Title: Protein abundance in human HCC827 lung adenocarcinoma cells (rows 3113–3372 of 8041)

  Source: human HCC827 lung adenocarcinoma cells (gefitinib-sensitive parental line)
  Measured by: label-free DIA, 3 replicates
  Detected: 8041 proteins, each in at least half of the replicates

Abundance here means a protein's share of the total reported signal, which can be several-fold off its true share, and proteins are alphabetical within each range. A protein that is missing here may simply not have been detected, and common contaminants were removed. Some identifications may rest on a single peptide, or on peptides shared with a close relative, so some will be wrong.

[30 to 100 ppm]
  ABRAXAS1 BRCA1-A complex subunit Abraxas 1
  ABT1 Activator of basal transcription 1
  ACOT7 Cytosolic acyl coenzyme A thioester hydrolase
  ADGRF1 Adhesion G-protein coupled receptor F1
  ALOX5 Polyunsaturated fatty acid 5-lipoxygenase
  ANK3 Ankyrin-3
  ANKRD28 Serine/threonine-protein phosphatase 6 regulatory ankyrin repeat subunit A
  ARHGEF18 Rho guanine nucleotide exchange factor 18
  ARMT1 Damage-control phosphatase ARMT1
  ATP1B3 Sodium/potassium-transporting ATPase subunit beta-3
  ATP6AP2 Renin receptor
  ATP6V1F V-type proton ATPase subunit F
  ATXN2L Ataxin-2-like protein
  BAG5 BAG family molecular chaperone regulator 5
  BCAR3 Breast cancer anti-estrogen resistance protein 3
  BCCIP BRCA2 and CDKN1A-interacting protein
  BLVRA Biliverdin reductase A
  BTN2A1 Butyrophilin subfamily 2 member A1
  C1RL Complement C1r subcomponent-like protein
  CAMSAP2 Calmodulin-regulated spectrin-associated protein 2
  CCDC85C Coiled-coil domain-containing protein 85C
  CDYL Chromodomain Y-like protein
  CHD7 Chromodomain-helicase-DNA-binding protein 7
  CHMP7 Charged multivesicular body protein 7
  CIAO1 Probable cytosolic iron-sulfur protein assembly protein CIAO1
  CNN3 Calponin-3
  CNOT4 CCR4-NOT transcription complex subunit 4
  CNOT6 CCR4-NOT transcription complex subunit 6
  COQ7 NADPH-dependent 3-demethoxyubiquinone 3-hydroxylase, mitochondrial
  CPD Carboxypeptidase D
  CPM Carboxypeptidase M
  CPT1A Carnitine O-palmitoyltransferase 1, liver isoform
  CSK Tyrosine-protein kinase CSK
  CTNNBL1 Beta-catenin-like protein 1
  CTPS2 CTP synthase 2
  CTSC Dipeptidyl peptidase 1
  DAGLB Diacylglycerol lipase-beta
  DCAF10 DDB1- and CUL4-associated factor 10
  DDX39A ATP-dependent RNA helicase DDX39A
  DENND6A Protein DENND6A
  DHFR Dihydrofolate reductase
  DHRS2 Dehydrogenase/reductase SDR family member 2, mitochondrial
  DHRS7B Dehydrogenase/reductase SDR family member 7B
  DHX33 ATP-dependent RNA helicase DHX33
  DHX38 Pre-mRNA-splicing factor ATP-dependent RNA helicase PRP16
  DIABLO Diablo IAP-binding mitochondrial protein
  DIMT1 Dimethyladenosine transferase
  DMAC2L ATP synthase subunit s, mitochondrial
  DMXL1 DmX-like protein 1
  DR1 Protein Dr1
  DRAP1 Dr1-associated corepressor
  DTD1 D-aminoacyl-tRNA deacylase 1
  DUS2 tRNA-dihydrouridine(20) synthase [NAD(P)+]-like
  EARS2 Nondiscriminating glutamyl-tRNA synthetase EARS2, mitochondrial
  ECI2 Enoyl-CoA delta isomerase 2
  ELMO3 Engulfment and cell motility protein 3
  ERCC4 DNA repair endonuclease XPF
  ERGIC1 Endoplasmic reticulum-Golgi intermediate compartment protein 1
  EXOC7 Exocyst complex component 7
  EXOSC9 Exosome complex component RRP45
  FAM83D Protein FAM83D
  FNBP1 Formin-binding protein 1
  FOXK1 Forkhead box protein K1
  FSAF1 40S small subunit processome assembly factor 1
  FXN Frataxin, mitochondrial
  GABARAPL2 Gamma-aminobutyric acid receptor-associated protein-like 2
  GALNT4 Polypeptide N-acetylgalactosaminyltransferase 4
  GATAD2B Transcriptional repressor p66-beta
  GCA Grancalcin
  GIGYF2 GRB10-interacting GYF protein 2
  GINS1 DNA replication complex GINS protein PSF1
  GLTP Glycolipid transfer protein
  GMPPB Mannose-1-phosphate guanylyltransferase catalytic subunit beta
  GMPR2 GMP reductase 2
  GNPTAB N-acetylglucosamine-1-phosphotransferase subunits alpha/beta
  GOLIM4 Golgi integral membrane protein 4
  GPAA1 GPI-anchor transamidase component GPAA1
  GPATCH4 G patch domain-containing protein 4
  GSPT2 Eukaryotic peptide chain release factor GTP-binding subunit ERF3B
  GTF2H1 General transcription factor IIH subunit 1
  GUK1 Guanylate kinase
  HERC2 E3 ubiquitin-protein ligase HERC2
  HIP1 Huntingtin-interacting protein 1
  HSDL2 Hydroxysteroid dehydrogenase-like protein 2
  HTATIP2 Protein HTATIP2
  IGBP1 Immunoglobulin-binding protein 1
  IGF2BP1 Insulin-like growth factor 2 mRNA-binding protein 1
  INO80 Chromatin-remodeling ATPase INO80
  IQCJ-SCHIP1/SCHIP1 IQCJ-SCHIP1 readthrough transcript protein
  IRF3 Interferon regulatory factor 3
  ITGB6 Integrin beta-6
  KBTBD2 Kelch repeat and BTB domain-containing protein 2
  KDSR 3-ketodihydrosphingosine reductase
  KLHL9 Kelch-like protein 9
  KPNA1 Importin subunit alpha-5
  LAMTOR2 Ragulator complex protein LAMTOR2
  LCMT1 Leucine carboxyl methyltransferase 1
  LETMD1 LETM1 domain-containing protein 1
  LIN7C Protein lin-7 homolog C
  LLGL1 Lethal(2) giant larvae protein homolog 1
  LMF2 Lipase maturation factor 2
  LSM2 U6 snRNA-associated Sm-like protein LSm2
  LY6K Lymphocyte antigen 6K
  MAFG Transcription factor MafG
  MAN1A2 Mannosyl-oligosaccharide 1,2-alpha-mannosidase IB
  MECR Enoyl-[acyl-carrier-protein] reductase, mitochondrial
  MED17 Mediator of RNA polymerase II transcription subunit 17
  MIB2 E3 ubiquitin-protein ligase MIB2
  MMACHC Cyanocobalamin reductase / alkylcobalamin dealkylase
  MORC2 ATPase MORC2
  MPST 3-mercaptopyruvate sulfurtransferase
  MRPL2 Large ribosomal subunit protein uL2m
  MRPL41 Large ribosomal subunit protein mL41
  MRPL46 Large ribosomal subunit protein mL46
  MRPL9 Large ribosomal subunit protein bL9m
  MRPS15 Small ribosomal subunit protein uS15m
  MRPS17 Small ribosomal subunit protein uS17m
  MT-ATP6 ATP synthase F(0) complex subunit a
  MTA3 Metastasis-associated protein MTA3
  MTIF2 Translation initiation factor IF-2, mitochondrial
  MTR Methionine synthase
  MTX1 Metaxin-1
  MYO18A Unconventional myosin-XVIIIa
  NCAPH Condensin complex subunit 2
  NDRG3 Protein NDRG3
  NDUFA6 NADH dehydrogenase [ubiquinone] 1 alpha subcomplex subunit 6
  NFKB1 Nuclear factor NF-kappa-B p105 subunit
  NHP2 H/ACA ribonucleoprotein complex subunit 2
  NHSL3 NHS-like protein 3
  NIFK MKI67 FHA domain-interacting nucleolar phosphoprotein
  NMRAL1 NmrA-like family domain-containing protein 1
  NOP14 Nucleolar protein 14
  NOSIP Nitric oxide synthase-interacting protein
  NOVA1 RNA-binding protein Nova-1
  NT5C2 Cytosolic purine 5'-nucleotidase
  NT5C3A Cytosolic 5'-nucleotidase 3A
  NTMT1 N-terminal Xaa-Pro-Lys N-methyltransferase 1
  NUP35 Nucleoporin NUP35
  OGA Protein O-GlcNAcase
  OGT UDP-N-acetylglucosamine--peptide N-acetylglucosaminyltransferase 110 kDa subunit
  OSBPL3 Oxysterol-binding protein-related protein 3
  OSGEP tRNA N6-adenosine threonylcarbamoyltransferase
  P4HA1 Prolyl 4-hydroxylase subunit alpha-1
  PAK4 Serine/threonine-protein kinase PAK 4
  PARD3 Partitioning defective 3 homolog
  PAWR PRKC apoptosis WT1 regulator protein
  PCYOX1 Prenylcysteine oxidase 1
  PDK1 [Pyruvate dehydrogenase (acetyl-transferring)] kinase isozyme 1, mitochondrial
  PEA15 Astrocytic phosphoprotein PEA-15
  PHKA1 Phosphorylase b kinase regulatory subunit alpha, skeletal muscle isoform
  PI4KA Phosphatidylinositol 4-kinase alpha
  PIGK GPI-anchor transamidase
  PIP5K1C Phosphatidylinositol 4-phosphate 5-kinase type-1 gamma
  PISD Phosphatidylserine decarboxylase proenzyme, mitochondrial
  PLEKHA6 Pleckstrin homology domain-containing family A member 6
  PMM1 Phosphomannomutase 1
  PNISR Arginine/serine-rich protein PNISR
  PNPLA6 Patatin-like phospholipase domain-containing protein 6
  POLA1 DNA polymerase alpha catalytic subunit
  POLD2 DNA polymerase delta subunit 2
  POLE3 DNA polymerase epsilon subunit 3
  POLR2L DNA-directed RNA polymerases I, II, and III subunit RPABC5
  POP5 Ribonuclease P/MRP protein subunit POP5
  PPIC Peptidyl-prolyl cis-trans isomerase C
  PPP1R13L RelA-associated inhibitor
  PPP1R9B Neurabin-2
  PRC1 Protein regulator of cytokinesis 1
  PRCP Lysosomal Pro-X carboxypeptidase
  PRKAR1A cAMP-dependent protein kinase type I-alpha regulatory subunit
  PRXL2A Peroxiredoxin-like 2A
  PTPRF Receptor-type tyrosine-protein phosphatase F
  PUM2 Pumilio homolog 2
  PUM3 Pumilio homolog 3
  PWP2 Periodic tryptophan protein 2 homolog
  PYCR2 Pyrroline-5-carboxylate reductase 2
  RAB32 Ras-related protein Rab-32
  RAB3GAP2 Rab3 GTPase-activating protein non-catalytic subunit
  RAD18 E3 ubiquitin-protein ligase RAD18
  RALGPS2 Ras-specific guanine nucleotide-releasing factor RalGPS2
  RBM22 Pre-mRNA-splicing factor RBM22
  RBMS1 RNA-binding motif, single-stranded-interacting protein 1
  RCCD1 RCC1 domain-containing protein 1
  RETSAT All-trans-retinol 13,14-reductase
  RFWD3 E3 ubiquitin-protein ligase RFWD3
  RING1 E3 ubiquitin-protein ligase RING1
  RIOX1 Ribosomal oxygenase 1
  ROCK1 Rho-associated protein kinase 1
  ROR1 Inactive tyrosine-protein kinase transmembrane receptor ROR1
  RRM2 Ribonucleoside-diphosphate reductase subunit M2
  RRP1 Ribosomal RNA processing protein 1 homolog A
  RSU1 Ras suppressor protein 1
  RUSF1 RUS family member 1
  RWDD4 RWD domain-containing protein 4
  SCAMP3 Secretory carrier-associated membrane protein 3
  SCARB1 Scavenger receptor class B member 1
  SEPTIN11 Septin-11
  SERPINF1 Pigment epithelium-derived factor
  SETD7 Histone-lysine N-methyltransferase SETD7
  SGPL1 Sphingosine-1-phosphate lyase 1
  SH3BP1 SH3 domain-binding protein 1
  SH3GL1 Endophilin-A2
  SHANK2 SH3 and multiple ankyrin repeat domains protein 2
  SHMT1 Serine hydroxymethyltransferase, cytosolic
  SIPA1 Signal-induced proliferation-associated protein 1
  SIPA1L1 Signal-induced proliferation-associated 1-like protein 1
  SIPA1L3 Signal-induced proliferation-associated 1-like protein 3
  SLC25A12 Electrogenic aspartate/glutamate antiporter SLC25A12, mitochondrial
  SLC35A4 SLC35A4 upstream open reading frame protein
  SMARCB1 SWI/SNF-related matrix-associated actin-dependent regulator of chromatin subfamily B member 1
  SMG8 Nonsense-mediated mRNA decay factor SMG8
  SNX16 Sorting nexin-16
  SNX4 Sorting nexin-4
  SON Protein SON
  SPECC1 Cytospin-B
  SRSF11 Serine/arginine-rich splicing factor 11
  SSR3 Translocon-associated protein subunit gamma
  STARD9 StAR-related lipid transfer protein 9
  STAU2 Double-stranded RNA-binding protein Staufen homolog 2
  STK35 Serine/threonine-protein kinase 35
  STRN Striatin
  SULT1A1 Sulfotransferase 1A1
  SYAP1 Synapse-associated protein 1
  TAB1 TGF-beta-activated kinase 1 and MAP3K7-binding protein 1
  TACC2 Transforming acidic coiled-coil-containing protein 2
  TAOK1 Serine/threonine-protein kinase TAO1
  TAPBP Tapasin
  TEX10 Testis-expressed protein 10
  THAP12 52 kDa repressor of the inhibitor of the protein kinase
  THOC3 THO complex subunit 3
  TIMM21 Mitochondrial import inner membrane translocase subunit Tim21
  TM9SF2 Transmembrane 9 superfamily member 2
  TMCO1 Calcium load-activated calcium channel
  TMEM161B Transmembrane protein 161B
  TOPBP1 DNA topoisomerase 2-binding protein 1
  TPP1 Tripeptidyl-peptidase 1
  TRAPPC1 Trafficking protein particle complex subunit 1
  TRIM11 E3 ubiquitin-protein ligase TRIM11
  TSPAN6 Tetraspanin-6
  TUT4 Terminal uridylyltransferase 4
  TXLNG Gamma-taxilin
  UBA5 Ubiquitin-like modifier-activating enzyme 5
  UBE2G2 Ubiquitin-conjugating enzyme E2 G2
  UBL5 Ubiquitin-like protein 5
  UFC1 Ubiquitin-fold modifier-conjugating enzyme 1
  UTP3 Something about silencing protein 10
  VAC14 Protein VAC14 homolog
  VDR Vitamin D3 receptor
  VPS13D Intermembrane lipid transfer protein VPS13D
  VPS53 Vacuolar protein sorting-associated protein 53 homolog
  WDR11 WD repeat-containing protein 11
  WDR48 WD repeat-containing protein 48
  WDR82 WD repeat-containing protein 82
  XIAP E3 ubiquitin-protein ligase XIAP
  XRCC1 DNA repair protein XRCC1
  YTHDF1 YTH domain-containing family protein 1
  ZNF141 Zinc finger protein 141
  ZNF326 DBIRD complex subunit ZNF326
  ZNF451 E3 SUMO-protein ligase ZNF451
  ZW10 Centromere/kinetochore protein zw10 homolog
  ZZEF1 Zinc finger ZZ-type and EF-hand domain-containing protein 1